== Homo sapiens LRRC41 (Leucine-rich repeat-containing protein 41) (entries 1 to 208 of 417) ==

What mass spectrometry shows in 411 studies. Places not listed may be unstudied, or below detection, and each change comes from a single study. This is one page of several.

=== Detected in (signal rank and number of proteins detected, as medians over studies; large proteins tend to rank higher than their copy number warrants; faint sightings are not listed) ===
• kidney organoids — no. 560 of 3500 (1 study)
• Flp-In T-REx 293 cells — no. 1100 of 8300 (1 study)
• macrophages — no. 980 of 3900 (1 study)
• KYSE-270 cells — no. 1500 of 8300 (1 study)
• TIG-3 cells — no. 1800 of 6700 (1 study)
• JJN-3 cells — no. 2100 of 8400 (1 study)
• QBI-293 cells — no. 1900 of 7000 (1 study)
• 1321N1 cells — no. 2500 of 11000 (1 study)
• tumor pericytes — no. 1800 of 5600 (1 study)
• liver metastasis — no. 2100 of 7000 (1 study)
• TT cells — no. 2200 of 8100 (1 study)
• lentoid bodies — no. 2500 of 8700 (1 study)
• glioma stem cells — no. 2300 of 7000 (3 studies, 1300 to 5200)
• HEK293 Flp-In cells — no. 2500 of 8400 (1 study)
• fibroblasts (Homo sapiens with Murine respirovirus) — no. 2400 of 7300 (1 study)
• OPM-2 cells — no. 2500 of 8100 (1 study)
• BT-20 cells — no. 1900 of 4000 (1 study)
• Flp-In 293 cells — no. 2600 of 7700 (1 study)
• A549 cells (Homo sapiens with Simian adenovirus Y25 with Severe acute respiratory syndrome coronavirus 2) — no. 2500 of 6400 (1 study)
• RCC4 cells — no. 2500 of 6300 (1 study)
• T-REx-293 cells — no. 2600 of 7100 (2 studies, 2500 to 2700)
• A549 cells (Homo sapiens with Human adenovirus C serotype 5) — no. 2400 of 5600 (1 study)
• HEK293A cells — no. 2200 of 4400 (1 study)
• SCC13 cells — no. 2200 of 4400 (1 study)
• kidney tubules — no. 2300 of 5000 (1 study)
• SUM159PT cells — no. 2700 of 6400 (3 studies, 2200 to 4800)
• LM3 cells — no. 2400 of 5300 (1 study)
• HEK293 cells — no. 2800 of 7000 (31 studies, middle half 2200 to 3400)
• HEK293T cells — no. 2800 of 6700 (22 studies, middle half 2400 to 3800)
• hESC-derived organoids — no. 2900 of 7200 (1 study)
• GAMG cells — no. 2900 of 7000 (2 studies, 740 to 5000)
• 293T cells — no. 3000 of 7600 (1 study)
• cervical squamous cell carcinoma cells — no. 2800 of 6300 (1 study)
• 293T cells (Homo sapiens with Severe acute respiratory syndrome coronavirus 2) — no. 3000 of 7600 (1 study)
• A673 cells — no. 2700 of 5900 (2 studies, 2200 to 3200)
• Huh7 cells — no. 3300 of 8700 (4 studies, 2400 to 6400)
• C-28/I2 cells — no. 2200 of 3800 (1 study)
• MOLT-4 cells — no. 2700 of 5600 (2 studies, 1900 to 3500)
• iPSC-derived retinal pigment epithelium — no. 3100 of 7600 (1 study)
• LP-1 cells — no. 3300 of 8100 (1 study)
• 1BR3-hTERT cells — no. 3100 of 7400 (1 study)
• SK-BR-3 cells — no. 2700 of 5600 (1 study)
• D283 Med cells — no. 3600 of 9600 (1 study)
• embryoid bodies — no. 3100 of 7200 (1 study)
• LPS141 cells — no. 3100 of 6600 (1 study)
• SU.86.86 cells — no. 3300 of 7900 (1 study)
• HL-60 cells — no. 2900 of 5900 (1 study)
• SCC-25 cells — no. 2200 of 3300 (1 study)
• SK-N-BE(2) cells — no. 3100 of 6800 (2 studies, 2900 to 3300)
• SK-MEL-2 cells — no. 3400 of 8000 (1 study)
• NT2-D1 cells — no. 2600 of 4800 (1 study)
• kidney tubular epithelial cells — no. 3600 of 9200 (1 study)
• PNT1A cells — no. 2800 of 5300 (1 study)
• VCaP cells — no. 3200 of 7100 (1 study)
• NBL-S cells — no. 2400 of 3900 (1 study)
• GP2d cells — no. 3000 of 6200 (1 study)
• SK-MEL-147 cells — no. 3400 of 8000 (1 study)
• cultured breast cell line — no. 3200 of 6900 (1 study)
• DAOY cells — no. 3200 of 7000 (1 study)
• MDA-MB-415 cells — no. 2500 of 4000 (1 study)
• OV81.2 cells — no. 3300 of 7200 (1 study)
• KBM-7 cells — no. 3400 of 7500 (1 study)
• HFFF-TERT fibroblasts (Homo sapiens with Human betaherpesvirus 5) — no. 3100 of 6200 (1 study)
• mammary xenograft tumor (Homo sapiens with Mus musculus) — no. 3600 of 8100 (1 study)
• HAP1 cells — no. 3400 of 7100 (9 studies, middle half 3100 to 3900)
• breast tumor — no. 2700 of 4600 (1 study)
• articular chondrocytes — no. 3400 of 7200 (1 study)
• embryonic stem cells — no. 3600 of 8100 (4 studies, 3400 to 3800)
• skin fibroblasts — no. 3300 of 6500 (2 studies, 2700 to 3900)
• SK-MEL-28 cells — no. 4200 of 11000 (1 study)
• A-498 cells — no. 3500 of 7400 (1 study)
• MDA-MB-468 cells — no. 3300 of 6700 (3 studies, 2700 to 5200)
• keratinocytes — no. 2600 of 4000 (1 study)
• T47D cells — no. 3100 of 5600 (1 study)
• lung tumor — no. 3400 of 6800 (2 studies, 2600 to 4200)
• SH-SY5Y cells — no. 3800 of 8400 (9 studies, middle half 3600 to 4600)
• iPSC-derived neurons — no. 3700 of 8200 (2 studies, 3100 to 4400)
• MD55A3 cells — no. 3600 of 7700 (1 study)
• NCI-H660 cells — no. 4100 of 9500 (1 study)
• MDA-MB-231-LM2 cells — no. 3100 of 5600 (1 study)
• H9 embryonic stem cells — no. 2800 of 4600 (1 study)
• SET-2 cells — no. 3200 of 5900 (1 study)
• tonsil — no. 3000 of 5000 (1 study)
• A2780 cells — no. 3700 of 7600 (2 studies, 3600 to 3700)
• hepatocytes — no. 3000 of 5200 (2 studies, 3000 to 3100)
• A549 cells (Homo sapiens with Influenza A virus) — no. 3900 of 8600 (3 studies, 3800 to 5200)
• MCF-7 cells — no. 3400 of 6500 (16 studies, middle half 2300 to 4200)
• Calu-3 cells — no. 3700 of 7400 (1 study)
• Huh7 cells (Homo sapiens with Severe acute respiratory syndrome coronavirus 2) — no. 3700 of 7600 (1 study)
• ARPE-19 cells — no. 3900 of 8300 (1 study)
• liver sinusoidal endothelial cells — no. 3500 of 6800 (1 study)
• neuroblastoma cells — no. 2700 of 3800 (1 study)
• Ewing sarcoma cells — no. 3700 of 7300 (1 study)
• MIA PaCa-2 cells — no. 3500 of 6500 (4 studies, 3000 to 5100)
• NCI-H1568 cells — no. 3700 of 7200 (1 study)
• A375 cells — no. 3700 of 7100 (4 studies, 2300 to 4900)
• induced pluripotent stem cells — no. 3800 of 7800 (13 studies, middle half 3200 to 4700)
• enteroids — no. 3500 of 6300 (1 study)
• LNCaP cells — no. 3400 of 6000 (3 studies, 1600 to 3600)
• KG-1 cells — no. 3400 of 6000 (1 study)
• SEM cells — no. 4000 of 8100 (1 study)
• MDA-MB-231 cells — no. 3700 of 7000 (9 studies, middle half 3100 to 4800)
• differentiated neural progenitor cells — no. 3400 of 5900 (1 study)
• hTERT RPE-1 cells — no. 3900 of 7800 (2 studies, 2700 to 5100)
• iPSC-derived cardiomyocytes — no. 4200 of 8800 (2 studies, 3800 to 4500)
• iPSC-derived cardiac cells — no. 3700 of 6800 (1 study)
• HMC3 cells — no. 4000 of 8200 (1 study)
• IGROV1 cells — no. 3200 of 5200 (1 study)
• iPS cells — no. 3800 of 7100 (2 studies, 2400 to 5200)
• iPSC-derived myoblasts — no. 3400 of 5700 (1 study)
• THP-1 cells (Homo sapiens with Semliki Forest virus) — no. 3200 of 4900 (1 study)
• A549 cells (Homo sapiens with Influenza B virus) — no. 3300 of 5300 (1 study)
• pancreatic islets — no. 3400 of 5800 (2 studies, 3000 to 3900)
• pancreatic cancer cells — no. 3800 of 7000 (2 studies, 3400 to 4200)
• glioblastoma cells — no. 4200 of 8700 (2 studies, 3200 to 5200)
• THP-1 cells — no. 3500 of 5900 (7 studies, 2100 to 4800)
• RKO cells — no. 3800 of 7100 (4 studies, 3100 to 4400)
• HT-1080 cells — no. 4100 of 8200 (3 studies, 2200 to 4300)
• neural progenitor cells — no. 3900 of 7300 (3 studies, 3500 to 4600)
• hepatic stellate cells — no. 3700 of 6400 (1 study)
• LS174T cells — no. 3600 of 6000 (1 study)
• PANC-1 cells — no. 4200 of 8500 (2 studies, 2700 to 5800)
• fibroblasts (Homo sapiens with Human betaherpesvirus 5) — no. 3800 of 6900 (1 study)
• kidney cortex — no. 3600 of 6200 (1 study)
• neurons — no. 3500 of 5800 (1 study)
• MM.1S cells — no. 3900 of 7000 (3 studies, 3700 to 4400)
• bone marrow plasma cells — no. 3600 of 5900 (1 study)
• Merkel cell carcinoma xenograft tumor (Homo sapiens with Mus musculus) — no. 4800 of 11000 (1 study)
• PSN1 cells — no. 4400 of 8900 (1 study)
• trophectoderm-like cells — no. 4400 of 8600 (1 study)
• HepG2 cells — no. 4200 of 7800 (11 studies, middle half 3800 to 4400)
• U-87 MG cells — no. 4200 of 7900 (2 studies, 3900 to 4500)
• skin tumor — no. 3800 of 6500 (1 study)
• Ewing sarcoma xenograft tumors (Homo sapiens with Mus musculus) — no. 3600 of 5600 (1 study)
• liver — no. 4000 of 7000 (3 studies, 3500 to 4800)
• induced hepatocytes — no. 3700 of 5900 (1 study)
• double-positive cells — no. 3600 of 5800 (1 study)
• vertebra bone marrow — no. 3500 of 5400 (1 study)
• prostate cancer organoids — no. 4000 of 7100 (1 study)
• intestinal epithelial cell monolayers — no. 3600 of 5500 (1 study)
• Caco-2 cells — no. 3800 of 6300 (2 studies, 3400 to 4300)
• RS4;11 cells — no. 3700 of 5800 (1 study)
• OVCAR-8 cells — no. 3800 of 6300 (2 studies, 3300 to 4400)
• LS180 cells — no. 5000 of 11000 (1 study)
• iPSC-derived astrocytes — no. 4000 of 6900 (2 studies, 4000 to 4100)
• cancer cell lines — no. 4000 of 6900 (2 studies, 3900 to 4200)
• CaOV3 cells — no. 3400 of 5000 (1 study)
• RC-K8 cells — no. 4300 of 7800 (1 study)
• HCT116 cells — no. 4200 of 7300 (12 studies, middle half 3000 to 4600)
• H4 cells — no. 3500 of 5100 (1 study)
• DU145 cells — no. 3800 of 6000 (1 study)
• jejunal enteroids — no. 4000 of 6700 (1 study)
• cultured cancer cells — no. 4500 of 8300 (1 study)
• tumor — no. 3900 of 6200 (1 study)
• HFFF2 cells — no. 4000 of 6700 (1 study)
• mesenchymal stem cells — no. 4300 of 7500 (1 study)
• MEL202 R625G-DEG cells — no. 4400 of 7900 (1 study)
• LNCaP AI cells — no. 4100 of 6700 (1 study)
• lung — no. 4900 of 9800 (2 studies, 4200 to 5600)
• urothelial cells (Homo sapiens with BK polyomavirus) — no. 4300 of 7500 (1 study)
• MV4-11 cells — no. 4500 of 8400 (2 studies, 4100 to 5000)
• OCI-Ly1 cells — no. 4400 of 7900 (1 study)
• pericytes — no. 4000 of 6500 (1 study)
• HaCaT cells — no. 4600 of 8400 (3 studies, 4400 to 5200)
• 22Rv1 cells — no. 3600 of 5200 (1 study)
• TEX cells — no. 4100 of 6800 (1 study)
• valve interstitial cells — no. 4300 of 7600 (1 study)
• melanoma cells — no. 4300 of 7400 (1 study)
• A549 cells — no. 4200 of 7100 (14 studies, middle half 3500 to 4500)
• OCI-AML5 cells — no. 3800 of 5900 (1 study)
• OCI-AML3 cells — no. 3900 of 6000 (1 study)
• cancer-associated fibroblasts — no. 4100 of 6700 (2 studies, 3600 to 4600)
• NB4 cells — no. 3900 of 6000 (1 study)
• kidney — no. 4000 of 6400 (1 study)
• telencephalic organoids — no. 3900 of 5900 (1 study)
• Calu-3 cells (Homo sapiens with Severe acute respiratory syndrome coronavirus 2) — no. 4300 of 7400 (2 studies, 4200 to 4500)
• renal proximal tubular epithelial cells (Homo sapiens with BK polyomavirus) — no. 4400 of 7500 (1 study)
• foreskin fibroblasts — no. 4300 of 7200 (1 study)
• EBC-1 cells — no. 4300 of 7100 (1 study)
• kidney tubulointerstitium — no. 4200 of 6800 (1 study)
• granulosa cells — no. 3900 of 5700 (1 study)
• EOL-1 cells — no. 3900 of 5900 (1 study)
• Caco-2 cells (Homo sapiens with Severe acute respiratory syndrome coronavirus 2) — no. 4400 of 7400 (1 study)
• HFFF2 cells (Homo sapiens with Human betaherpesvirus 5) — no. 4200 of 6800 (1 study)
• bone marrow mesenchymal stem cells — no. 4300 of 7100 (1 study)
• HFFF-TERT fibroblasts (Homo sapiens with human cytomegalovirus) — no. 3900 of 5800 (1 study)
• UT-7 cells — no. 3900 of 5900 (1 study)
• Ramos cells — no. 4300 of 6800 (1 study)
• MEG-01 cells — no. 4400 of 7400 (1 study)
• Hs 578T cells — no. 3900 of 5600 (2 studies, 3700 to 4000)
• renal proximal tubular epithelial cells — no. 4500 of 7500 (1 study)
• urothelial cells — no. 4500 of 7500 (1 study)
• pancreatic neuroendocrine neoplasm — no. 4300 of 7000 (1 study)
• AML cells — no. 4000 of 6000 (1 study)
• fibroblasts — no. 4500 of 7300 (3 studies, 2400 to 5200)
• Jurkat cells — no. 4600 of 7700 (3 studies, 4600 to 4700)
• K562 cells — no. 4400 of 7000 (4 studies, 4200 to 5400)
• NCI-H929 cells — no. 4800 of 8500 (1 study)
• exocrine pancreas — no. 4300 of 6700 (1 study)
• BT-474 cells — no. 4100 of 6100 (3 studies, 2900 to 5800)
• SNU-C5 cells (Homo sapiens with Escherichia coli) — no. 5000 of 9100 (1 study)
• colon organoids — no. 4500 of 7500 (1 study)
• OCI-AML2 cells — no. 4100 of 6100 (1 study)
• ML-2 cells — no. 4000 of 5800 (1 study)
• A549-hACE2 cells — no. 4300 of 6700 (1 study)
• BE(2)-C cells — no. 4600 of 7400 (1 study)
• iPSC-derived microglia — no. 4300 of 6700 (2 studies, 4300 to 4400)
• pericytes (Homo sapiens with Human immunodeficiency virus 1 with Severe acute respiratory syndrome coronavirus 2) — no. 4300 of 6500 (1 study)